Clostridioides difficile pepT Peptidase T

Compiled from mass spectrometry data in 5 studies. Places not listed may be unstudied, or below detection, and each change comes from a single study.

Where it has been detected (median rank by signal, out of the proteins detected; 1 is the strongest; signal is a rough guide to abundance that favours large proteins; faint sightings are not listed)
- cultured cells (Clostridioides difficile with Agathobacter rectalis); rank 440 of 1700 (1 study)
- cultured cells; rank 490 of 1600 (3 studies, 380 to 650)

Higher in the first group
- co-culture with Agathobacter rectalis vs mono-culture — Clostridioides difficile 630 grown anaerobically in mGAM medium — 1.6x (n=4)
- spores vs vegetative cells — spores of Clostridioides difficile 630 vs vegetative cells of Clostridioides difficile 630 grown in culture — 2.1x (n=3)

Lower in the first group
- co-culture with Bifidobacterium longum (separated by transwell membrane, 10 h) vs monoculture — Clostridioides difficile ATCC 9689 cells grown in RCM medium in a transwell bottom chamber — 1.5x (n=4)